Title: Heat shock 70 kDa protein 16 (HSP70-16), Arabidopsis thaliana

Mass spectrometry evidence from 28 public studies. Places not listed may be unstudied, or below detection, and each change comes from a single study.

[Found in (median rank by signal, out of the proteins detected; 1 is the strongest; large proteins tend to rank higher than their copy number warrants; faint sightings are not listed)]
mature pollen | #1000 of 3700 (1 study)
leaf epidermis | #1100 of 3700 (1 study)
root | #1500 of 6600 (5 studies, 980 to 2100)
seedling | #1700 of 5200 (10 studies, middle half 1500 to 2300)
cell suspension culture | #2000 of 4800 (1 study)
leaf epidermis (Arabidopsis thaliana with Fusarium graminearum) | #1900 of 3600 (1 study)
rosette | #2100 of 4000 (2 studies, 1600 to 2600)
leaf | #1800 of 3100 (4 studies, 1600 to 2100)
whole plant | #2300 of 4800 (4 studies, 1500 to 6000)
shoot | #2900 of 5200 (4 studies, 1700 to 3000)
seed | #3700 of 7800 (1 study)

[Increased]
nitrogen starvation vs control with nitrogen [Arabidopsis thaliana Col-0 plants]: 1.5x (n=4)

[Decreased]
carbon starvation vs control with carbon [Arabidopsis thaliana Col-0 plants]: 1.7x (n=4)